PADG_02735 (Proteasome subunit alpha type), Paracoccidioides brasiliensis

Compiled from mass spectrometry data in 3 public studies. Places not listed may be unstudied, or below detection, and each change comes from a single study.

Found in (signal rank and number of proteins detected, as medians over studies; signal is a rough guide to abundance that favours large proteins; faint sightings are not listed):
cultured cells	rank 310 of 1000 (2 studies, 110 to 500)
yeast cells	rank 390 of 1200 (1 study)

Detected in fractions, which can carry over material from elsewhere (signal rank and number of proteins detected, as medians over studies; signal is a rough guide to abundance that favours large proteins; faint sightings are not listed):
cultured cells, extracellular vesicles	rank 9 of 660 (1 study)